Trim6 (Tripartite motif-containing protein 6) in Mus musculus

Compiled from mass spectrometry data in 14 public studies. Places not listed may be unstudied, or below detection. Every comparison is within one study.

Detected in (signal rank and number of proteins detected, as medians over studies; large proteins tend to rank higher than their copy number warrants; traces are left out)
  spermatogonia  rank 2600 of 5900 (2 studies, 2300 to 2800)
  embryonic stem cells  rank 3600 of 7000 (8 studies, middle half 3100 to 4200)
  pluripotent stem cells  rank 4000 of 7000 (1 study)
  CGR8 cells  rank 3800 of 6000 (1 study)

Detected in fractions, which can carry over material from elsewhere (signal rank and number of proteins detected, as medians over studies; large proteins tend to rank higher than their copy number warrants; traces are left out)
  pluripotent stem cells, chromatin  rank 1300 of 5600 (1 study)
  kidney, nuclear extract  rank 1700 of 7200 (1 study)
  embryonic stem cells, chromatin  rank 1900 of 7900 (1 study)
  lung, nuclear extract  rank 2200 of 7400 (1 study)

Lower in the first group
  sorted male germ cells from mouse testis; zygotene vs leptotene spermatocytes: 2.1x (n=3)

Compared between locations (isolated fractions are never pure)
  Mus musculus nuclear extract; kidney vs liver, ZT7: 1.6x lower (n=3)
  Mus musculus nuclear extract; lung vs liver, ZT7: 2.1x lower (n=3)

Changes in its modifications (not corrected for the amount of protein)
  S227 phosphorylation (Q8BGE7): mouse embryonic stem cells (E14TG2a) differentiated towards epiblast-like cells; 72 h of epiblast-like cell induction vs untreated: quantified only in 0 min (n=4)